Pnkd Probable thioesterase PNKD, Mus musculus

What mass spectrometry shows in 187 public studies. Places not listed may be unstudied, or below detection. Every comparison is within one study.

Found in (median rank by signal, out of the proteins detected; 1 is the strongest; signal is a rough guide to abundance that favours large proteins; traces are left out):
  liver-recruited macrophages | rank 1200 of 4600 (1 study)
  brown adipose tissue | rank 1600 of 5200 (6 studies, 610 to 2800)
  left ventricle | rank 1800 of 5100 (2 studies, 1500 to 2000)
  gonadal white adipocytes | rank 2300 of 7600 (1 study)
  right ventricle | rank 1600 of 3500 (2 studies, 1400 to 1800)
  neural progenitor cells | rank 2300 of 6300 (1 study)
  femur | rank 2400 of 6200 (1 study)
  hepatocytes | rank 2500 of 6600 (3 studies, 1700 to 4900)
  heart left ventricle | rank 1700 of 2900 (1 study)
  gastrocnemius muscle | rank 2300 of 4700 (2 studies, 1800 to 2700)
  retina | rank 2900 of 7300 (3 studies, 2000 to 4900)
  heart | rank 2400 of 4900 (7 studies, 1100 to 3300)
  intestine | rank 3000 of 7600 (3 studies, 2700 to 4700)
  hippocampus | rank 2500 of 5300 (17 studies, middle half 2100 to 3300)
  forearm bone | rank 2800 of 6400 (1 study)
  intestinal crypts | rank 2200 of 3800 (2 studies, 2100 to 2300)
  kidney tubules | rank 2900 of 6100 (2 studies, 2700 to 3100)
  dentate gyrus | rank 2700 of 4700 (1 study)
  liver | rank 3200 of 6100 (36 studies, middle half 2800 to 3800)
  pluripotent stem cells | rank 3500 of 7000 (1 study)
  cerebral cortex | rank 3400 of 6700 (6 studies, 2400 to 4500)
  cortical neurons | rank 3600 of 7300 (2 studies, 3500 to 3700)
  embryonic stem cells | rank 3200 of 5600 (3 studies, 1400 to 3900)
  thalamus | rank 4000 of 8800 (1 study)
  peritoneal macrophages | rank 3500 of 6800 (1 study)
  cardiomyocytes | rank 3300 of 5800 (2 studies, 2900 to 3700)
  nucleus accumbens | rank 3200 of 5400 (1 study)
  hypothalamus | rank 3600 of 6700 (4 studies, 1600 to 3800)
  testis | rank 3900 of 7800 (4 studies, 3100 to 4800)
  dorsal root ganglion | rank 3900 of 7900 (3 studies, 3000 to 4000)
  brain | rank 3600 of 6600 (21 studies, middle half 3000 to 4100)
  cerebellum | rank 3600 of 6500 (4 studies, 1900 to 3800)
  primary neurons | rank 4400 of 9200 (1 study)
  BV-2 cells | rank 4000 of 7100 (2 studies, 3400 to 4500)
  CD8+ T cells | rank 4100 of 7500 (2 studies, 4000 to 4200)
  bEnd.3 cells | rank 3600 of 5600 (1 study)
  kidney | rank 3900 of 6600 (11 studies, middle half 3000 to 4200)
  pancreas | rank 4100 of 7400 (2 studies, 4000 to 4200)
  glomerulus | rank 4100 of 7400 (2 studies, 4100 to 4200)
  prefrontal cortex | rank 3700 of 5700 (2 studies, 3000 to 4300)
  CD4+ T cells | rank 4200 of 7500 (2 studies, 4100 to 4300)
  pelvis | rank 3800 of 6100 (1 study)
  cortical astrocytes | rank 4200 of 6500 (1 study)
  γδT17 cells | rank 4000 of 6100 (1 study)
  NSC-34 cells | rank 4100 of 6300 (1 study)
  astrocytes | rank 4100 of 6200 (1 study)
  brain endothelial cells | rank 4500 of 7200 (1 study)
  colon | rank 5000 of 8800 (1 study)
  striatum | rank 4800 of 7800 (3 studies, 2700 to 5300)
  cardiac outflow tract | rank 4300 of 6200 (1 study)
  MH22a cells | rank 4400 of 6300 (1 study)
  ML-1 cells | rank 4600 of 7000 (1 study)
  cytotoxic T cells | rank 4500 of 6600 (1 study)
  hippocampal neurons | rank 5000 of 8000 (1 study)
  pancreatic cancer cells | rank 4700 of 7100 (1 study)
  embryonic fibroblasts | rank 5100 of 8000 (2 studies, 4700 to 5400)
  thoracic aorta | rank 5300 of 7900 (1 study)
  glomeruli | rank 6000 of 9700 (1 study)

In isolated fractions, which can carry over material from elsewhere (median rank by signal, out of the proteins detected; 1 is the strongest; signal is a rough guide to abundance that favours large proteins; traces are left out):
  liver, mitochondria | rank 560 of 2000 (1 study)
  liver, nuclear extract | rank 1200 of 6500 (1 study)
  GT1-7 cells, mitochondria | rank 970 of 3400 (1 study)
  kidney, nuclear extract | rank 1500 of 7200 (1 study)

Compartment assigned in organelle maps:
  mitochondrion | E14TG2a cells

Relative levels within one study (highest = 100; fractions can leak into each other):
  dorsal spinal cord 100, dorsal root ganglion 62, sciatic nerve 26

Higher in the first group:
  activated vs naive [primary B cells from mouse lymph nodes]: 21× (n=3)
  LPS and IL-4 (24 h) vs naive [CD19+ B cells sorted from lymph nodes of adult C57BL/6 mice]: 5× (n=3)
  anti-CD40 (40 h) vs naive [B cells purified from lymph nodes of adult C57BL/6 mice]: 5.1× (n=3)
  anti-CD40 + IL-4 (40 h) vs naive [B cells purified from lymph nodes of adult C57BL/6 mice]: 3.9× (n=3)
  anti-IgM (40 h) vs naive [B cells purified from lymph nodes of adult C57BL/6 mice]: 2.4× (n=3)
  anti-IgM + anti-CD40 (40 h) vs naive [B cells purified from lymph nodes of adult C57BL/6 mice]: 1.8× (n=3); this study has 2 more such comparisons
  4 weeks vs 1 week of age [brain of C57BL/6J mice]: 1.5× (n=9)
  DSS colitis day 10 vs healthy [decellularized extracellular matrix of colon from mice]: 1.6× (n=5)
  Usp30 knockout vs wild type, both restimulated with anti-CD3 for 4.5 h plus cycloheximide [in vitro activated cytotoxic T lymphocytes from mouse, maintained in IL-2]: 1.8× (n=4)
  cardiomyocyte Rhot1/2 knockout vs control, at 4 weeks of age [left ventricular heart tissue of mice with cardiomyocyte-selective Rhot1/2 deletion or controls]: 1.4× (n=6)
  4 weeks vs 1 week of age [liver of C57BL/6J mice]: 3.1× (n=10)
  APP NL-G-F knock-in vs wild type, 12 months old [CD11b-positive microglia isolated from cerebrum of mice]: 2× (n=3)
  postnatal day 15 vs day 10 [oocytes isolated from mouse ovaries]: 2.1× (n=6)
  zygotene vs leptotene spermatocytes [sorted male germ cells from mouse testis]: quantified only in Zygotene (n=3)
  early pachytene vs zygotene spermatocytes [sorted male germ cells from mouse testis]: 1.9× (n=3)
  cold (5 °C) vs thermoneutral (30 °C), 3 weeks [subcutaneous white adipose tissue of male C57BL/6J mice]: 4.7× (n=5)
  NHWD870 (4 mg/kg, 3 weeks) vs untreated [testis of six-week-old male C57 mice]: 1.4× (n=3)

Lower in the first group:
  adenine-induced chronic kidney disease vs control diet, both vehicle-treated [tibial bone marrow of adult male C57BL/6JCrl mice]: 1.9× (n=5)
  DSS colitis day 80 vs healthy [decellularized extracellular matrix of colon from mice]: 1.8× (n=5)
  48 h of epiblast-like cell induction vs untreated [mouse embryonic stem cells (E14TG2a) differentiated towards epiblast-like cells]: quantified only in 0 min (n=4)
  serum/LIF steady state vs 2iL ground state [mouse E14Tg2a embryonic stem cells]: 1.8× (n=3)
  PD0325901 only (CHIR99021 withdrawn) for 3 days vs 2iL [mouse E14Tg2a embryonic stem cells]: 1.7× (n=3)
  epiblast-like cells (48 h differentiation) vs naive embryonic stem cells, both wild type [epiblast-like cells differentiated for 48 h from mouse J1 embryonic stem cells vs naive mouse J1 embryonic stem cells cultured in 2i/LIF]: 2.6× (n=3)
  96 h vs 0 h [mouse embryonic stem cell-derived gastruloids]: quantified only in 0 h (n=3)
  120 h vs 0 h [mouse embryonic stem cell-derived gastruloids]: quantified only in 0 h (n=3)
  Ssbp1 knockout vs control [ultrapure mitochondria isolated from hearts of 17-week-old mice]: 1.4× (n=5)
  heterozygous Chchd10 mutant knock-in vs wild type [heart tissue of mice]: 1.8× (n=4)
  Rbm20 P635L knock-in vs wild type [NP-40 soluble fraction of left ventricles of 14-17 week old mice]: 1.7× (n=6)
  Rbm20 R636Q knock-in vs wild type [NP-40 soluble fraction of left ventricles of 14-17 week old mice]: 1.8× (n=6)
  unilateral ureteral obstruction vs sham operation [kidney of adult mice]: quantified only in Sham (n=5)
  ischemia-reperfusion injury vs sham, both on control diet [kidney of male mice]: 1.6× (n=3)
  SEKI melanoma xenograft cachexia vs tumour-free controls, males [liver of BALB/c nude mice]: 1.8× (n=2)
  IMT vs vehicle, both on a chow diet [liver tissue of adult male C57BL/6N mice on a chow diet]: 1.7× (n=3)
  high-fat diet vs regular chow diet, 6 months [liver of Ldlr-deficient mice]: 2.2× (n=6)
  Neisseria OMVs (50 µg/mL, 24 h) vs PBS [mouse macrophages in culture]: 2.1× (n=3)
  24 h 2D culture of primary hepatocytes vs whole liver [primary hepatocytes isolated from liver of adult male C57BL/6NTac mice and 2D-cultured vs liver of adult male C57BL/6NTac mice]: 1.8× (n=8)
  treated vs untreated [proximal colon of mice]: 1.6× (n=8)
  Pkp2 conditional knockout vs control [right ventricle of mice]: 1.5× (n=5)
  round spermatids vs late diplotene spermatocytes [sorted male germ cells from mouse testis]: 1.7× (n=3)
  spared nerve injury vs sham surgery, 14 days after [sciatic nerve of 4-week-old female mice]: 1.8× (n=5)
  spared nerve injury vs sham surgery, 14 days after [sciatic nerve of 4-week-old male mice]: 1.8× (n=6)

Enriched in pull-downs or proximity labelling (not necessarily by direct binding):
  astrocyte TurboID endfoot pull-down vs tdTomato control pull-down, both PBS-injected [streptavidin pull-downs of biotinylated proteins from isolated cortical blood vessels of adult mice with astrocyte-specific AAV expression]: quantified only in TurboID PBS (n=3)
  PSD95-TurboID in stratum oriens vs control TurboID [biotinylated proteins captured from hippocampal CA1 of mice]: 2.3× (n=4)
  HA-FLAG-CCNF pull-down vs HA-FLAG-TBC1D7 pull-down [anti-HA pull-downs from mouse N2a cells stably expressing HA-FLAG-tagged proteins]: quantified only in CCNF bait (n=3)
  BIN1 isoform 1-TurboID vs cytosolic TurboID proximity labeling [streptavidin pull-downs of TurboID-biotinylated proteins from mouse N2a neuroblastoma cells stably expressing TurboID, labelled with 50 µM biotin for 30 min]: 2.2× (n=3)

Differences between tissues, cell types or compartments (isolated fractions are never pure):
  dorsal spinal cord vs dorsal root ganglia [Mus musculus]: 1.6× higher (n=6)
  cranial vs spinal motor neurons, both untreated at 0 h [Mus musculus]: 1.7× higher (n=2)
  kidney vs brain [Mus musculus]: 1.4× higher (n=2)
  lung vs liver, ZT7 [Mus musculus nuclear extract]: 3.2× lower (n=3)
  lung vs liver, ZT10 [Mus musculus nuclear extract]: 2.5× lower (n=3)